# SSL5 (Protein STRICTOSIDINE SYNTHASE-LIKE 5) in Arabidopsis thaliana [Q9CAZ7]

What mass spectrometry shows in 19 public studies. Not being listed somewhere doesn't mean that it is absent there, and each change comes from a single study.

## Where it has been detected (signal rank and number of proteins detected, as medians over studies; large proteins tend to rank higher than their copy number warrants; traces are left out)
- seed	no. 1300 of 7800 (1 study)
- dry seed	no. 1200 of 2800 (1 study)
- leaf epidermis (Arabidopsis thaliana with Fusarium graminearum)	no. 1500 of 3600 (1 study)
- cultured cells	no. 1800 of 5100 (2 studies, 1300 to 2300)
- leaf epidermis	no. 1600 of 3700 (1 study)
- root	no. 2800 of 5700 (4 studies, 1600 to 4600)
- cell suspension culture	no. 2800 of 4800 (1 study)
- whole plant	no. 3000 of 5000 (2 studies, 2100 to 3800)
- seedling	no. 3200 of 5400 (2 studies, 2900 to 3500)

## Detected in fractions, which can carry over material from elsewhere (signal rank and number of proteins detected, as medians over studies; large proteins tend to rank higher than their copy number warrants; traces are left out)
- seed, monosomes	no. 1200 of 6300 (1 study)
- seed, polysomes	no. 1500 of 6400 (1 study)

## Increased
- pNHP1 line vs wild type [leaves of 28-day-old Arabidopsis thaliana plants]: 3.5-fold (n=3)
- pNHP2 line vs wild type [leaves of 28-day-old Arabidopsis thaliana plants]: 4.9-fold (n=3)
- Cvi-0 vs Col-0, imbibed seeds, monosomal fraction [seeds of Arabidopsis thaliana accession Cvi-0 vs seeds of Arabidopsis thaliana accession Col-0]: 5.1-fold (n=3)
- 150 mM NaCl for 2 days vs untreated, in Col-0 [seedlings of Arabidopsis thaliana Col-0]: quantified only in Col-0 salt (n=3)
- snap33-1 mutant vs wild type [12-day-old Arabidopsis thaliana seedlings]: 4.4-fold (n=3)
- var1-1 mutant vs wild type, under cold stress at 12 °C [whole Arabidopsis thaliana plants]: quantified only in var1 cold (n=3)
- carbon starvation vs control with carbon, in atg5 knockout [Arabidopsis thaliana plants]: 3.2-fold (n=4)
- nitrogen starvation vs control with nitrogen, in atg5 knockout [Arabidopsis thaliana plants]: 2.1-fold (n=4)
- carbon starvation vs control with carbon, in atg7 knockout [Arabidopsis thaliana plants]: 2.5-fold (n=4)
- nitrogen starvation vs control with nitrogen, in atg7 knockout [Arabidopsis thaliana plants]: 2.2-fold (n=4)
- nitrogen starvation vs control with nitrogen, in atg8 nine-gene mutant [Arabidopsis thaliana plants]: 2.2-fold (n=4)

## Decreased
- phosphate vs phosphate-starved [Arabidopsis thaliana suspension cell cultures]: 1.6-fold (n=4)
- 24 h white light vs 0 h (etiolated) [whole seedlings of Arabidopsis thaliana Col-0 grown 3 days in the dark]: 2.7-fold (n=3)
- 72 h white light vs 0 h (etiolated) [whole seedlings of Arabidopsis thaliana Col-0 grown 3 days in the dark]: 5.7-fold (n=3)
- 96 h white light vs 0 h (etiolated) [whole seedlings of Arabidopsis thaliana Col-0 grown 3 days in the dark]: 5.1-fold (n=3)